Os01g0866300, Os01g0866300 protein in Oryza sativa

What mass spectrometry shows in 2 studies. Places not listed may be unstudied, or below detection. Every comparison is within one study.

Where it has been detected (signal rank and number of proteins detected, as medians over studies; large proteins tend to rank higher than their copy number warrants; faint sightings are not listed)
seedling — rank 1500 of 4200 (1 study)
shoot — rank 1900 of 4300 (1 study)
shoot (Oryza sativa with Rhizoctonia solani) — rank 2000 of 4300 (1 study)

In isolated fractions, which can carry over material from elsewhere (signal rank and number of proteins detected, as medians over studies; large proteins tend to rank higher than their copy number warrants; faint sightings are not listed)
shoot, extracellular vesicles — rank 780 of 3900 (1 study)
shoot, extracellular vesicles (Oryza sativa with Rhizoctonia solani) — rank 730 of 3300 (1 study)